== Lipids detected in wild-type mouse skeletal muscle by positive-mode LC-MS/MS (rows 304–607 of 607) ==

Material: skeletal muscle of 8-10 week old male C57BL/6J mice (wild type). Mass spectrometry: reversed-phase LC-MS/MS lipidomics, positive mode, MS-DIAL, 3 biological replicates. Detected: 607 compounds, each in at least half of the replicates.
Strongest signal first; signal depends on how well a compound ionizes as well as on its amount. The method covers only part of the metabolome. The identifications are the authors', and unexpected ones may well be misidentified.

LPE O-16:1; PI 36:3; SM 35:1;O2; PC 36:6; TG 8:0_16:0_18:2; PC O-34:2; TG 12:0_14:0_16:0; TG 17:0_18:1_20:1; PS 36:2; PE P-16:0/18:2; PE 40:8; TG 16:0_18:2_16:4; PE 38:3; PC O-36:6; PC 38:1; DG 18:1_18:1; PE P-17:0/22:6; CAR 17:0; TG 10:0_16:0_18:2; TG 16:1_18:2_18:4; PC 32:3; PE 40:7; TG 18:1_20:1_20:1; DG 18:0_20:4.
PE 39:7; PC 42:8; CE 20:4; TG 15:0_16:0_22:6; PC 40:7; PS 44:10; PC O-36:4; PC O-42:1; TG 12:0_14:0_16:1; CAR 20:0; TG 15:1_16:1_18:2; TG 16:1_16:1_22:6; TG 22:1_18:2_18:2; CL 34:3_36:3; SM 34:2;O2; PI 32:1; PI 36:1; PC 40:1; TG 18:2_20:3_22:5; PS 41:6; CL 34:1_38:4; CAR 19:1; PC 42:6; TG 15:0_18:2_18:3.
SM 36:2;O3; CL 36:3_38:4; Cer 18:1;O2/22:0; CAR 10:0; TG 8:0_16:1_18:2; PC 37:2; PE 46:11; TG 17:1_18:2_22:6; CAR 15:0; TG 16:0_22:5_22:6; PC O-40:1; CL 32:2_36:4; SM 33:1;O2; TG 18:1_20:5_22:6; PC 39:4; PE P-16:0/22:4; TG 14:0_14:0_16:0; PE P-18:1/18:2; PC 14:0_14:0; CL 40:8_40:8; PS 40:6; GM3 18:1;O2/18:0; TG 18:1_21:1_18:2; TG 10:0_12:0_16:0.
PS 39:6; TG 18:1_24:1_18:2; PC 40:9; CL 34:3_36:4; LPC 24:6; LPE 18:2; PC 42:10; PC 29:0; TG 16:0_19:0_18:1; PE 36:5; TG 17:1_18:2_20:5; LPC 16:1; PC 40:4; LPC 17:0; CAR 17:1; LPC 14:0; PI 39:5; PS 20:4_20:4; PE 36:6; PC O-37:7; PC O-45:4; TG 18:1_18:2_24:6; SM 36:0;O2; TG 12:0_17:1_18:2.
PE P-16:0/20:5; SM 34:1;O3; DG 18:1_22:6; TG 18:0_20:3_22:5; TG 18:1_20:1_22:6; CL 34:3_40:8; PC 34:5; TG 17:1_18:2_18:2; PC 37:3; PE 44:11; TG 10:0_16:1_18:2; TG 14:0_16:1_17:1; CAR 22:1; HexCer 18:1;O2/22:0;O; TG 20:1_18:2_22:5; DG 18:1_20:1; PC 42:2; PC O-41:3; PS 44:12; HexCer 18:1;O2/24:1; PI 39:4; SM 41:1;O2; TG 18:2_18:3_22:6; PE 37:6.
LPE O-18:1; CL 38:4_40:8; PC O-27:6; TG 14:0_15:0_16:1; TG 14:0_18:2_20:5; TG 10:0_18:1_18:3; PI 34:3; PE 16:0_18:0; TG 18:1_20:1_22:5; SM 40:1;O2; TG 18:1_18:2_24:2; LPE O-18:2; DG 16:1_18:2; PC O-25:6; PE O-40:9; PE 39:4; CE 22:6; Cer 18:2;O2/18:0; PE O-36:5; PC 41:7; PE P-20:0/22:6; LPC 19:0; LPE 20:4; PC O-44:9.
PC 39:2; PC O-32:8; PC 28:5; CAR 24:5; PI 40:4; TG 10:0_14:0_16:0; PE 42:6; PG 34:3; PE P-18:0/16:0; PE 16:0_16:0; PC O-36:10; LPC 20:0; PI 36:5; DG 16:0_18:3; LPE 22:5; TG 9:0_16:0_18:2; CL 36:4_36:5; SM 41:2;O2; PC 19:0_18:1; PG 32:1; PC O-29:7; TG O-18:1_16:0_16:0; CL 38:4_38:5; LPC 15:0.
NAE 17:1; LPC 22:5; SM 40:2;O2; CE 20:5; TG 19:0_20:1_18:2; TG 16:0_20:1_22:1; DG 18:0_22:6; CL 78:13; PC 40:0; TG 18:2_22:6_22:6; TG 18:2_22:5_22:6; NAE 18:1; TG O-18:1_16:0_18:2; HexCer 18:1;O2/25:0;O; SM 39:1;O2; PC 16:0; PE 42:2; DG 16:0_20:4; Cer 18:1;O2/16:0; PC O-43:0; PC O-36:2; PC 30:1; SM 44:2;O2; PE 38:2.
CL 32:2_36:3; DG 18:1_22:5; PE 16:1_18:2; PI 39:6; PE 40:1; DG O-18:1_16:0; TG 14:0_15:0_16:0; PE P-17:0/22:5; PC 38:10; PI 40:8; TG 16:0_16:0_19:0; TG 20:4_20:4_20:4; PC 42:11; TG O-16:0_18:1_18:1; DG 15:0_16:0; Cer 18:2;O2/24:1; PE P-16:0/16:0; PS 44:8; TG 18:1_20:1_22:1; DG 20:1_18:2; HexCer 41:2;O3;O; TG 14:1_18:2_22:6; PS 44:11; PE 41:6.
DG 18:2_22:5; PC 15:1_15:1; TG 18:0_18:1_22:1; PS 42:11; CAR 10:1; PI 26:0; TG 9:0_16:0_18:1; TG 10:0_16:1_16:1; PC 32:8; HexCer 18:1;O2/23:0; PS 40:5; PE 38:8; SM 16:2;O2/25:0; NAE 17:0; PE 36:1; CAR 24:6; HexCer 40:0;O3; PE O-42:9; Cer 18:1;O2/19:0; TG 18:1_20:1_22:4; PC 32:4; SM 19:1;O2; PE 42:5; PE 37:2.
DG 15:0_18:1; DG 16:0_22:1; PG 30:0; DG 14:0_18:2; PC O-32:2; SM 32:1;O2; PS 42:1; HexCer 18:1;O2/22:0; PC O-42:10; PE 38:1; PC 27:5; SM 42:1;O3; CL 32:2_40:8; TG 16:1_22:6_22:6; TG 8:0_18:2_18:2; LPE 19:0; CAR 22:3; PI 41:6; TG 17:0_22:6_22:6; TG 16:0_18:0_22:1; DG O-16:1/22:6; PC 40:3; PE P-18:1/14:0; DG 18:0_20:3.
PC O-40:5; Cer 17:1;O2/18:0; TG 18:1_18:1_24:1; LPC 24:0; PC O-39:8; Cer 18:1;O2/25:0; PE 44:7; LPC 20:1; PC 36:0; PC 41:5; TG 13:1_14:1_18:1; DG 18:0_22:5; SM 40:0;O2; CL 38:4_38:4; PC 40:10; PE 22:1_18:2; TG 15:1_15:1_17:2; TG 12:0_14:0_14:0; PC 42:5; DG 16:0_17:0; PC 40:2; Cer 20:0;O2/18:0; Cer 18:0;O2/18:0; TG O-16:0_16:0_16:0.
PC 31:2; TG 12:0_15:0_16:0; PI 38:7; DG O-18:2_16:0; CAR 15:1; TG O-16:0_14:0_18:1; CE 22:5; TG O-18:0_20:1_20:1; LPC 20:5; CE 22:4; LPC 20:2; PE P-20:0/18:2; PI 41:5; PI 38:2; PI 38:1; CE 22:1.